# Putative pre-mRNA splicing protein (CTHT_0038140), Chaetomium thermophilum

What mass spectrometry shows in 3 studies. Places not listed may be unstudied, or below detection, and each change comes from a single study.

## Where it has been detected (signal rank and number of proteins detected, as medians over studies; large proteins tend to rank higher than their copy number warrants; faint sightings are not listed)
• cultured cells [no. 2000 of 5000 (1 study)]
• mycelium [no. 2000 of 3700 (1 study)]

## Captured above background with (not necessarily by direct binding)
• SND3-TwinStrep/CCDC47-FLAG pull-down vs wild-type control pull-down, both in the ribosome-pellet fraction, in ribosome-pellet fraction of anti-FLAG pull-downs from Chaetomium thermophilum membranes: quantified only in SND3/CCDC47 pellet (n=4)